## Tc00.1047053510155.80, Mitochondrial processing peptide beta subunit, putative, Trypanosoma cruzi [Q4E0G8]

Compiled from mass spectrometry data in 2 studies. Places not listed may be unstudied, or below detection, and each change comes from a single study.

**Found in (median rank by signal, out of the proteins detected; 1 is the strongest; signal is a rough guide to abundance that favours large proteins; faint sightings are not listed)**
- amastigotes | no. 1300 of 4700 (1 study)
- cultured cells | no. 980 of 1900 (1 study)
- epimastigotes | no. 2100 of 7500 (1 study)
- trypomastigotes | no. 1600 of 3400 (1 study)